PC O-39:1

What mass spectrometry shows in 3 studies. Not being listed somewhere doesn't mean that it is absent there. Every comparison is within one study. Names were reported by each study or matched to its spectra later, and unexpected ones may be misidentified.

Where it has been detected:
superior frontal grey matter (Homo sapiens); 1 study
superior frontal white matter (Homo sapiens); 1 study
superior parietal grey matter (Homo sapiens); 1 study
superior parietal white matter (Homo sapiens); 1 study
MIA PaCa-2 cells (Homo sapiens); 1 study
eye (Mus musculus); 1 study
feces (Mus musculus); 1 study
small intestine (Mus musculus); 1 study